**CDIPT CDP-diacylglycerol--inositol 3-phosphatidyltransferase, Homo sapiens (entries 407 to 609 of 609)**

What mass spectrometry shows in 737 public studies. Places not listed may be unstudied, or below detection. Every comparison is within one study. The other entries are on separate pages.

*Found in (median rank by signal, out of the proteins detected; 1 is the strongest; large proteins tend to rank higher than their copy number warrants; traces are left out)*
- colon organoids	#4200 of 7500 (1 study)
- lentoid bodies	#4600 of 8700 (1 study)
- OECM-1 cells	#4000 of 6700 (1 study)
- giant cell tumor of bone cells	#4100 of 7000 (1 study)
- iPSC-derived astrocytes (Homo sapiens with JC polyomavirus)	#4300 of 7600 (1 study)
- astrocytes (Homo sapiens with Human immunodeficiency virus 1 with Severe acute respiratory syndrome coronavirus 2)	#3700 of 5600 (1 study)
- D283 Med cells	#4800 of 9600 (1 study)
- SKOV3-IP1 cells	#4000 of 6300 (1 study)
- AMO-1 cells	#3600 of 5300 (1 study)
- microglia	#4300 of 7200 (1 study)
- embryoid bodies	#4300 of 7200 (1 study)
- EA.hy926 cells	#4500 of 7900 (2 studies, 3800 to 5200)
- iPSC-derived neural cells	#4600 of 8300 (1 study)
- MDA-MB-468 cells	#5300 of 11000 (1 study)
- PEO1 cells	#4000 of 6300 (1 study)
- A549-ACE2 cells (Homo sapiens with Severe acute respiratory syndrome-related coronavirus)	#3900 of 5700 (1 study)
- WM239A cells	#4300 of 7200 (1 study)
- GP2d cells	#4000 of 6200 (1 study)
- LS180 cells	#5400 of 11000 (1 study)
- QBI-293 cells	#4300 of 7000 (1 study)
- retinal pigment epithelium	#4400 of 7100 (1 study)
- cervical squamous cell carcinoma cells	#4200 of 6300 (1 study)
- A549 cells (Homo sapiens with Simian adenovirus Y25 with Severe acute respiratory syndrome coronavirus 2)	#4200 of 6400 (1 study)
- DAOY cells	#4500 of 7000 (1 study)
- cancer cell lines	#4400 of 6600 (1 study)
- U937 cells	#4400 of 6400 (1 study)
- iPSC-derived neuronal cells	#4800 of 7600 (1 study)
- Huh7 cells (Homo sapiens with SARS coronavirus)	#4500 of 6500 (1 study)
- SU.86.86 cells	#5000 of 7900 (1 study)
- A549-hACE2 cells (Homo sapiens with Severe acute respiratory syndrome coronavirus 2)	#4700 of 6700 (1 study)
- EBC-1 cells	#4800 of 7100 (1 study)
- Flp-In 293 cells	#5200 of 7700 (1 study)
- MEL202 R625G-DEG cells	#5300 of 7900 (1 study)

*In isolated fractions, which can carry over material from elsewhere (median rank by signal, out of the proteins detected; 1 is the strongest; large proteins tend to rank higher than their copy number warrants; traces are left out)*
- lung, extracellular vesicles	#180 of 1800 (1 study)
- SK-N-BE(2)-C cells, plasma membrane	#390 of 4900 (1 study)
- RT4 cells, amyloid fraction	#210 of 1300 (1 study)
- NBL-S cells, plasma membrane	#420 of 4800 (1 study)
- neuroblastoma xenograft, plasma membrane	#460 of 4300 (1 study)
- lung adenocarcinoma cell lines, membranes	#350 of 2200 (1 study)
- HT-1197 cells, amyloid fraction	#300 of 1500 (1 study)
- NGP cells, plasma membrane	#620 of 5500 (1 study)
- ARPE-19 cells, late endosomes	#420 of 2400 (1 study)
- IMR-90 cells, soluble fraction	#810 of 7100 (1 study)
- HEK293T cells, mitochondria	#520 of 2900 (1 study)
- glomerulus, cellular fraction	#500 of 2300 (1 study)
- IMR-5 cells, plasma membrane	#740 of 4500 (1 study)
- SH-SY5Y cells, plasma membrane	#760 of 4600 (1 study)
- HEK293F cells, microsomes	#670 of 3500 (1 study)
- NB-EBC1 cells, plasma membrane	#860 of 5000 (1 study)
- ascites, extracellular vesicles	#660 of 2900 (1 study)
- umbilical vein endothelial cells, mitochondria (Homo sapiens with Acinetobacter baumannii)	#620 of 2600 (1 study)
- MM.1S cells, cell surface	#670 of 2900 (1 study)
- HCT116 cells, nucleus	#990 of 4700 (1 study)
- engineered vascular tissue, ECM-enriched extract (guanidine)	#1300 of 7800 (1 study)
- HEK293 cells, mitochondria	#1300 of 7000 (2 studies, 1100 to 1500)
- foreskin fibroblasts, cytoplasm	#1200 of 5900 (1 study)
- engineered vascular tissue, soluble extract	#1500 of 8100 (1 study)
- Kelly cells, plasma membrane	#960 of 3400 (1 study)
- NLF cells, plasma membrane	#1100 of 4300 (1 study)
- AMO-1 cells, cell surface	#1000 of 3400 (1 study)
- liver, microsomes	#1100 of 3800 (1 study)
- cerebral cortex, microvessels	#1400 of 6100 (1 study)
- glioblastoma cells, mitochondria-associated membranes	#2000 of 7500 (1 study)
- IMR-90 cells, insoluble fraction	#2200 of 7300 (1 study)

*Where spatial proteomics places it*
- endoplasmic reticulum	Flp-In 293 cells, MRC-5 cells, fibroblasts, U2OS cells, liver, HEK293 cells, SGBS adipocytes, THP-1 cells, iNeurons, A549 cells

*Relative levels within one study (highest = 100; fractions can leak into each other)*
- biliary tract cancer cell lines 100, central nervous system cancer cell lines 78, stomach cancer cell lines 67, kidney cancer cell lines 66, down to haematopoietic and lymphoid cancer cell lines 38
- MCF7 cells 100, HCC70 cells 88, HCC1937 cells 72, BT-549 cells 69, down to HCC1569 cells 57
- HCC1419 cells 100, MCF7 cells 84, HCC1143 cells 58, MDA-MB-157 cells 56, down to CAL-51 cells 42
- hepatic stellate cells 100, Kupffer cells 45, hepatocytes 39, liver sinusoidal endothelial cells 28
- foreskin fibroblasts 100, embryoid bodies 53, induced pluripotent stem cells 51
- TALL-104 cells 100, COG-LL-394h cells 97, LC4-1 cells 70, MHH-CALL-4 cells 70, down to MN-60 cells 45
- TT cells 100, COR-L24 cells 52, KYSE-270 cells 51, SU.86.86 cells 26
- adipocytes 100, stromal vascular fraction 50, white adipose tissue 25
- SNU-387 cells 100, SNU-182 cells 70, HLF cells 41, HepG2 cells 33, down to HuH-1 cells 18
- MCF7 cells 100, SK-MEL-2 cells 51, NCI-H2030 cells 43, NCI-H1975 cells 37, down to K562 cells 20
- HepG2 cells 100, HEK293 cells 42, MCF7 cells 39, A549 cells 30, down to K562 cells 4
- SNU-387 cells 100, SNU-182 cells 71, PH5CM-LTb1 cells 48, PH5CH-LTm cells 48, down to HuH-1 cells 18
- KURAMOCHI cells 100, CaOV3 cells 97, SK-OV-3 cells 83, OVSAHO cells 72, down to A2780 cells 40
- MCF10A cells 100, BT-549 cells 89, MDA-MB-231 cells 48
- fractions of MDA-MB-231 cells: large extracellular vesicles 100, motile vesicles 72, blebbisomes 61, small extracellular vesicles 6

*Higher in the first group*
- human 1BR3-hTERT immortalized fibroblasts; 6 Gy irradiation (48 h) vs untreated, in PBRM1 knockout cells: 1.7-fold (n=2)
- human ASC/TERT1 adipose-derived mesenchymal stem cells carrying an empty vector; osteogenic induction for 14 days vs growth medium (day 0), mock control cells: 11-fold (n=3)
- human ASC/TERT1 adipose-derived mesenchymal stem cells carrying a control shRNA vector; osteogenic induction for 14 days vs growth medium (day 0), control shRNA cells: 5.4-fold (n=3)
- human bone marrow-derived mesenchymal stromal cells expanded in culture; adipogenic differentiation (14 days) vs undifferentiated: 1.7-fold (n=5)
- 10-week cortical organoids differentiated from human induced pluripotent stem cells vs human induced pluripotent stem cells (UCLiOO017-A-1 line); cortical organoids (IDMA medium) vs undifferentiated iPSCs: quantified only in IDMA organoid (n=3)
- 10-week cortical organoids differentiated from human induced pluripotent stem cells vs human induced pluripotent stem cells (UCLiOO017-A-1 line); cortical organoids (BrainPhys medium) vs undifferentiated iPSCs: quantified only in BrainPhys organoid (n=3)
- cultured human cells (FamC set); Torin plus ATR inhibitor vs Torin alone: 1.3-fold (n=4)
- human Daoy medulloblastoma cells; LIN28B siRNA vs non-targeting control siRNA: 1.6-fold (n=3)
- human neural stem cells differentiated in culture for 14 days vs human neural stem cells in culture; 14 days of differentiation (PBS) vs undifferentiated: 2.1-fold (n=3)
- human HEK293 wild-type cells; hypoxia (1% O2, 1 week) vs normoxia (21% O2): 1.6-fold (n=3)
- human HEK293T cells; DMAC1 knockout vs wild type: 1.6-fold (n=3)
- human HepG2 cells; simvastatin (25 µM, 48 h) vs vehicle control: 2.3-fold (n=3, technical repeats)
- cell surface of human HF-TERT fibroblasts infected with HCMV for 72 h; HCMV lacking UL148 vs wild-type HCMV: 1.7-fold (n=2)
- cell surface of human HF-TERT fibroblasts infected with HCMV for 72 h; HCMV lacking UL148 and UL148D vs wild-type HCMV: 2-fold (n=2)
- human HMC3 microglial cells; narciclasine (24 h) vs DMSO: 1.5-fold (n=3)
- human HMC3 microglial cells; Torin2 (24 h) vs DMSO: 2.1-fold (n=3)
- human HT-29 colorectal adenocarcinoma cells; 50 µM mitragynine (24 h) vs DMSO vehicle: 1.6-fold (n=5)
- human Huh7 hepatoma cells; MERS-CoV infection (24 h) vs mock: 1.5-fold (n=3)
- NP-40-insoluble fraction of human IMR90 lung fibroblasts; replicative senescent vs proliferative, both ATP-supplemented: 1.7-fold (n=4)
- proliferative early-passage human IMR90 lung fibroblasts; Inflachromene (5 days) vs untreated: 2.2-fold (n=3)
- proliferative early-passage human IMR90 lung fibroblasts; hydrogen peroxide (2 h, lysed 24 h later) vs untreated: 1.5-fold (n=3)
- induced hepatocytes differentiated from human iPSCs in culture vs human induced pluripotent stem cells; induced hepatocytes vs iPSCs, both control: 1.8-fold (n=5)
- human hiPSC-derived Ngn2-induced neurons vs human hiPSCs; Ngn2-induced neurons (18 days) vs hiPSCs: 3-fold (n=2)
- human iPSC-derived NGN2-induced glial-free excitatory neurons (igNeurons) differentiated from iPSCs; 9 days of differentiation vs undifferentiated iPSCs: 2.5-fold (n=3)
- human iPSC-derived NGN2-induced glial-free excitatory neurons (igNeurons) differentiated from iPSCs; day 40 neurons vs undifferentiated iPSCs: 2-fold (n=3)
- human H9 embryonic stem cell-derived induced neurons at day 20 of differentiation; ATG12 knockout vs wild type: 1.3-fold (n=4)
- human iPSC-derived cells carrying doxycycline-inducible NGN2, cultured feeder-free; day 7 of neuronal induction vs undifferentiated iPSCs: 2.5-fold (n=3)
- human iPSC-derived cells carrying doxycycline-inducible NGN2, cultured feeder-free; day 14 of neuronal induction vs undifferentiated iPSCs: 2.7-fold (n=3)
- human iPSC-derived cardiomyocytes; day 60 vs day 5 of maturation, cTnC D65A mutant: 45-fold (n=3)
- human induced pluripotent stem cells differentiated into keratinocytes in culture; day 17 of differentiation vs day 0: 2.3-fold (n=5)
- human KOLF2.1J iPSCs differentiated into neurons in culture; day 7 of neuronal differentiation vs undifferentiated iPSCs: 3.3-fold (n=5)
- human KOLF2.1J iPSCs differentiated into neurons in culture; day 14 of neuronal differentiation vs undifferentiated iPSCs: 4.2-fold (n=5)
- human KOLF2.1J iPSCs differentiated into neurons in culture; day 21 of neuronal differentiation vs undifferentiated iPSCs: 4.2-fold (n=5)
- human Ff-I01 iPSCs differentiated into hepatocyte-like cells in 2D culture; day 4 of differentiation vs day 0 iPSCs: 3-fold (n=2)
- human Ff-I01 iPSCs differentiated into hepatocyte-like cells in 2D culture; day 7 of differentiation vs day 0 iPSCs: 3.9-fold (n=3)
- human Ff-I01 iPSCs differentiated into hepatocyte-like cells in 2D culture; day 9 of differentiation vs day 0 iPSCs: 2.9-fold (n=3)
- human Ff-I01 iPSCs differentiated into hepatocyte-like cells in 2D culture; day 11 of differentiation vs day 0 iPSCs: 2.6-fold (n=3); this study has 3 more such comparisons
- human K562 chronic myeloid leukemia cells and their imatinib-resistant derivative ImR; imatinib vs untreated in K562: 1.5-fold (n=4)
- human LNCaP cells grown in charcoal-stripped serum medium; 10 nM R1881 vs ethanol vehicle: 1.6-fold (n=3)
- human LUHMES cells differentiated towards neurons in culture; day 15 of differentiation vs day 0, wild type: 1.5-fold (n=3)
- human MCF7 breast cancer cells; long-term estrogen-deprived (LTED) cells in their own estrogen-free medium vs parental cells in normal medium: 1.9-fold (n=3)
- human MCF7 breast cancer cells; long-term estrogen deprivation vs parental regular medium: 2.1-fold (n=3)
- human MDA-MB-231 breast cancer cells; palbociclib (7 days) vs DMSO, in serum-containing medium: 1.5-fold (n=2)
- human MDA-MB-231 breast cancer cells; palbociclib (7 days) vs DMSO, serum-free medium for the last 24 h: 1.4-fold (n=3)
- human MIA PaCa-2 pancreatic cancer cells; hydroxychloroquine vs water control: quantified only in HCQ (n=3)
- human PANC-1 pancreatic cancer cells; PRLX-93936 (500 nM, 10 h) vs DMSO: 1.9-fold (n=3)
- human PANC-1 pancreatic cancer cells; RMC-7977 (168 h) vs DMSO: 1.6-fold (n=3)
- human PaTu-8902 pancreatic cancer cells; 500 nM brequinar (7 days) vs DMSO: 1.4-fold (n=3)
- human PaTu-8902 pancreatic cancer cells; 5 uM brequinar (7 days) vs DMSO: 1.7-fold (n=3)
- human PaTu-8988T pancreatic cancer cells; 5 uM brequinar (24 h) vs DMSO: 1.6-fold (n=3)
- human PC3 cells; compound T (48 h) vs DMSO: 1.6-fold (n=3)
- neurons differentiated from human pluripotent stem cells; fragile X syndrome vs control: quantified only in FXS (n=4)
- human ReNcell neural stem cells differentiated into neurons; day 8 vs day 0 of neuronal induction, 2D culture: 1.9-fold (n=2)
- human ReNcell neural stem cells differentiated into neurons; day 18 vs day 0 of neuronal induction, 2D culture: 1.8-fold (n=2)
- human ReNcell neural stem cells differentiated into neurons; day 8 vs day 0 of neuronal induction, 3D culture: 1.5-fold (n=2)
- human ReNcell neural stem cells differentiated into neurons; day 18 vs day 0 of neuronal induction, 3D culture: 1.8-fold (n=2)
- in vitro differentiated human SGBS adipocytes; 10 µM TBBPA vs DMSO (8 days): 1.8-fold (n=4)
- human SH-SY5Y neuroblastoma cells; differentiated vs undifferentiated, wild type: 1.5-fold (n=3)
- human SH-SY5Y neuroblastoma cells; FT671 vs DMSO, undifferentiated: 2.1-fold (n=3)
- human SH-SY5Y neuroblastoma cells; retinoic acid in 10% FBS for 6 days vs undifferentiated: 5.2-fold (n=3)
- human SH-SY5Y neuroblastoma cells; retinoic acid then retinoic acid plus TPA in 10% FBS for 6 days vs undifferentiated: 3.5-fold (n=3)
- human SH-SY5Y neuroblastoma cells; retinoic acid in 3% FBS for 6 days vs undifferentiated: 3.8-fold (n=3)
- human SH-SY5Y neuroblastoma cells; differentiation for 10 days vs undifferentiated, wild type: 1.9-fold (n=3)
- full-thickness skin biopsies from leg wounds of healthy older adults; 2 days after wounding vs 1 day after wounding: 1.3-fold (n=14)
- human THP-1 monocytic cells; 40 nM bis-HTE-dd-cGAMP for 18 h vs untreated: 1.8-fold (n=4)
- PMA-differentiated human THP-1 macrophages vs human THP-1 cells; PMA-differentiated M0 macrophages vs undifferentiated THP-1 monocytes: 2.3-fold (n=3)

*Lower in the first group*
- human Calu-3 cells; SARS-CoV-2 infection (24 h) vs mock: 1.3-fold (n=3)
- normal human dermal fibroblasts cultured in vitro; conversion into adipocyte-like cells vs non-converted fibroblasts: 2.6-fold (n=6)
- microdissected parenchymal regions of pancreas from pancreatic ductal adenocarcinoma patients; neoplastic parenchyma vs histologically healthy acinar parenchyma: 1.7-fold (n=9)
- human HFF-1 foreskin fibroblasts; HCMV infection (72 h) vs mock, in wild-type cells: 1.6-fold (n=4)
- H9 human embryonic stem cells differentiating into induced neurons by NGN2 induction; day 6 vs day 0 of neuronal differentiation: 1.3-fold (n=2)
- H9 human embryonic stem cells differentiating into induced neurons by NGN2 induction; day 8 vs day 0 of neuronal differentiation: 1.4-fold (n=2)
- human H9 embryonic stem cell-derived induced neurons at day 12 of differentiation; FAM134C-GFP rescue vs double knockout without rescue: 1.3-fold (n=3)
- human induced pluripotent stem cells 201B7 vs human dermal fibroblasts HDF1388 in culture; iPSC 201B7 vs parental dermal fibroblasts: 2-fold (n=3)
- laser-microdissected inner epidermis (excluding stratum corneum) of human skin biopsies; lesional vs non-lesional skin of psoriasis patients: 1.7-fold (n=8)
- laser-microdissected inner epidermis (excluding stratum corneum) of human skin biopsies; lesional psoriasis skin vs healthy control skin: 1.6-fold (n=8)
- lung tissue of non-small cell lung cancer patients; lung tumor vs normal tumor-adjacent tissue: 1.5-fold (n=25)
- human MDA-MB-231 breast cancer cells vs human MCF-10A breast epithelial cells; MDA-MB-231 triple-negative breast cancer cells vs non-tumorigenic MCF-10A cells: 2.1-fold (n=9)
- primary human myotubes differentiated in culture from skeletal muscle myoblasts in serum-free medium; IGF1 supplementation vs none, day 5 of differentiation: 1.7-fold (n=4)
- primary human myotubes differentiated in culture from skeletal muscle myoblasts in serum-free medium; IGF1 supplementation vs none, day 7 of differentiation: 1.6-fold (n=4)
- primary human myotubes differentiated in culture from skeletal muscle myoblasts in serum-free medium; IGF1 supplementation vs none, day 9 of differentiation: 1.7-fold (n=4)
- formalin-fixed paraffin-embedded pancreas tissue from people; acinar cell carcinoma vs normal: 1.8-fold (n=9)
- human induced pluripotent stem cell-derived retinal pigment epithelium monolayers; 48 h after enzymatic dissociation vs undissociated monolayer: 1.3-fold (n=3)

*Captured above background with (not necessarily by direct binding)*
- anti-FLAG pull-downs from human 293GP cells; FLAG-RSK3 pull-down vs empty FLAG vector pull-down: quantified only in FLAG-RSK3 (n=3)
- streptavidin pull-downs of biotinylated proteins from human A375 melanoma cells expressing TurboID-HMGB2 vs streptavidin pull-downs of biotinylated proteins from human A375 melanoma cells expressing nuclear-localized TurboID; TurboID-HMGB2 pull-down vs nuclear-localized TurboID control: 2.1-fold (n=3)
- anti-HA pull-downs of ER-enriched post-mitochondrial fractions from human A549 cells; calnexin-HA pull-down vs untagged-cell pull-down, mock-infected: quantified only in CNX-HA mock (n=6)
- streptavidin pull-downs of BioID-labelled proteins from human Flp-In T-REx 293 cells; PIH1D1 BioID vs EGFP BioID, with FBS: 3.1-fold (n=3)
- streptavidin pull-downs of BioID-labelled proteins from human Flp-In T-REx 293 cells; PIH1D1 BioID vs EGFP BioID, starvation: 2.4-fold (n=3)
- streptavidin pull-downs of BioID-labelled proteins from human Flp-In T-REx 293 cells; RPAP3 BioID vs EGFP BioID, with FBS: 2.9-fold (n=3)
- streptavidin pull-downs of BioID-labelled proteins from human Flp-In T-REx 293 cells; UXT BioID vs EGFP BioID, with FBS: 2.5-fold (n=3)
- anti-FLAG pull-downs from human HaCaT keratinocytes expressing FLAG-tagged dengue virus envelope protein; wild-type envelope pull-down vs control pull-down: 6.4-fold (n=3)
- anti-FLAG pull-downs from human HaCaT keratinocytes expressing FLAG-tagged dengue virus envelope protein; E273T envelope pull-down vs control pull-down: 9.2-fold (n=3)
- BirA*-FLAG bait BioID streptavidin pull-downs from human Flp-In T-REx 293 cells; Kir2.1 wild-type BioID vs transmembrane control BioID: 3.8-fold (n=3)
- Strep-Tactin pull-downs from human HEK293 cells with doxycycline-induced tagged protein expression; SLC12A6 pull-down vs GFP-SH control pull-down: 4.2-fold (n=2)
- anti-FLAG pull-downs from human HEK-293 cells; full-length MAGOH pull-down vs anti-FLAG control: quantified only in MAGOH full length (n=3)
- anti-FLAG pull-downs from human HEK-293 cells; MAGOH-Δ37 pull-down vs anti-FLAG control: quantified only in MAGOH-Δ37 (n=3)
- streptavidin pull-downs of biotinylated proteins from human HEK293T cells; N-terminal BirA-PAX3-FOXO1 proximity labelling vs BirA alone: quantified only in N-BirA PAX3-FOXO1 (n=4)
- Strep-Tactin XT pull-downs from human HEK293T cell lysate; E6AP-Ub conjugate pull-down vs ubiquitin bait pull-down: quantified only in E6AP-Ub bait (n=3)
- anti-FLAG pull-downs from human HEK293T cells co-expressing PLD3 and FICD; PLD3-FLAG pull-down vs untagged PLD3 control: quantified only in PLD3-FLAG bait (n=3)
- anti-FLAG pull-downs from human Huh7 cells expressing FLAG-tagged dengue virus envelope protein; wild-type envelope pull-down vs control pull-down: 11-fold (n=3)
- anti-FLAG pull-downs from human Huh7 cells expressing FLAG-tagged dengue virus envelope protein; E273T envelope pull-down vs control pull-down: 13-fold (n=3)
- anti-HA pull-downs from human SH-SY5Y cells stably expressing HA-FLAG-tagged proteins; HA-FLAG-CCNF pull-down vs HA-FLAG-TBC1D7 pull-down: quantified only in CCNF bait (n=3)
- anti-HA pull-downs from human SH-SY5Y neuroblastoma cell lysates; HA-Ub-PA probe pull-down vs no-probe control: 2-fold (n=2)
- biotin-azide Neutravidin pull-downs of photo-crosslinked probe-labelled proteins from human SJSA-1 cells; OB-b3 probe (1 µM) vs null probe (20 µM): quantified only in OB-b3 probe (n=4)
- streptavidin-type (NeutrAvidin) enrichment of probe-labelled proteins from human SJSA-1 cells; OB-b3 probe vs parent compound OB-b alone: quantified only in probe (n=4)
- streptavidin pull-downs of biotinylated proteins from human U87-MG cells expressing doxycycline-induced MX2 constructs with TurboID; MX2-TurboID fusion vs TurboID released from MX2 (T2A control), no interferon: quantified only in MX2 -IFN (n=4)

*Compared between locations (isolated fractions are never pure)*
- Homo sapiens; primary adipocytes vs stromal vascular fraction: 2-fold higher (n=7)
- extracellular vesicles isolated by density gradient from postmortem brain tissue of individuals with Alzheimer's disease; density fraction 4 (endo-lysosomal-enriched EVs) vs fraction 1 (plasma membrane-enriched EVs): 2.5-fold higher (n=8)
- extracellular vesicles isolated by density gradient from postmortem brain tissue of individuals with Alzheimer's disease; density fraction 7 (mitochondria-enriched EVs) vs fraction 4 (endo-lysosomal-enriched EVs): 1.7-fold higher (n=8)
- extracellular vesicles isolated by density gradient from postmortem brain tissue of individuals with Alzheimer's disease; density fraction 8 vs fraction 1: 3.9-fold higher (n=5)
- Homo sapiens CD4+ T cells; membrane/organelle fraction vs cytosol, resting cells: 3.1-fold higher (n=3)
- cortical brain tissue of healthy adult humans; isolated cerebral vessels vs bulk cortical tissue: 2.8-fold higher (n=4)
- laser-microdissected epithelial cells from human fallopian tube lesions and high-grade serous carcinoma; FOXJ1-positive vs FOXJ1-negative epithelium: 1.9-fold lower (n=25)
- Homo sapiens; fibroblasts vs iPSCs: 1.9-fold higher (n=3)
- Homo sapiens; foreskin fibroblasts vs H9 embryonic stem cells: 1.4-fold higher (n=3)
- Homo sapiens; foreskin fibroblasts vs HS980 embryonic stem cells: 1.5-fold higher (n=3)
- Homo sapiens foreskin fibroblasts; nuclear vs cytoplasmic fraction, mock-infected: 2.9-fold lower (n=3)
- Homo sapiens; hepatic stellate cells vs hepatocytes: 2.7-fold higher (n=3)
- Homo sapiens iPSC-derived cortical neurons; neurites vs somata, wild-type ZNF804A: 2-fold higher (n=5)
- extracellular vesicles from human MDA-MB-231 breast cancer cells; MoVes vs small EVs: 13-fold higher (n=3)
- human neural stem cells; nucleus vs cytosol: 1.8-fold higher (n=4)
- Homo sapiens; fibroblast-like synoviocytes vs mesenchymal stromal cells: 1.8-fold higher (n=5)
- Homo sapiens; whole adipose tissue vs stromal vascular fraction: 1.7-fold lower (n=7)